## Metabolites identified across pooled tissues of Chinese motherwort (Leonurus japonicus)

Chinese motherwort (Leonurus japonicus) is a herb of the mint family (Lamiaceae) used in traditional medicine, mainly for gynaecological conditions. Extracts from several of its tissues were analysed by liquid chromatography with tandem mass spectrometry, and compounds were named by matching their fragment spectra to reference libraries. Because the tissues were combined into one reference set, the list cannot say which organ a compound came from.

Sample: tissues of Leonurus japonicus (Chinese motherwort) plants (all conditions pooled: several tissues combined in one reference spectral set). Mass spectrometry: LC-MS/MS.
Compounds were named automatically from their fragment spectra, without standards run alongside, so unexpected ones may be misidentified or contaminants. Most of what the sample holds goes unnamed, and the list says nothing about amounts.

3,4,5-Trimethoxybenzoic acid
3-O-Feruloylquinic acid
4-Oxododecanedioic acid
5'-Methylthioadenosine
Adenine
Azelaic acid
Chlorogenic acid
Choline
Citramalic acid
Citric acid
Cryptochlorogenic acid
Dehydroascorbic acid
Ethyl caffeate
FMN
gamma-Glutamylcysteine
Glutamine
Guanosine
Hypaphorine
Jasmonic acid
Leonurine
Methyl ferulate
Mucic acid
N-Acetylphenylalanine
N6,N6,N6-Trimethyllysine
N6-Threonylcarbamoyladenosine
Nicotinamide riboside
Pantothenic acid
Phenylalanine
Phosphocholine
Pinoresinol
Quinic acid
Riboflavin
Sakuranetin
Sinapaldehyde
Sinapic acid
Syringic acid
Tryptophan
Tyrosine

Leonurine, the guanidine alkaloid regarded as characteristic of Leonurus, was identified. Much of the list consists of phenylpropanoids and hydroxycinnamic acid derivatives, such as chlorogenic, cryptochlorogenic and 3-O-feruloylquinic acids, sinapic acid, methyl ferulate, sinapaldehyde and the lignan pinoresinol. These reflect the shikimate–phenylpropanoid pathway that is typical of mint-family plants. Names come from spectral library matches, so isomers may be confused, and ethyl caffeate could partly arise from ethanol used during extraction.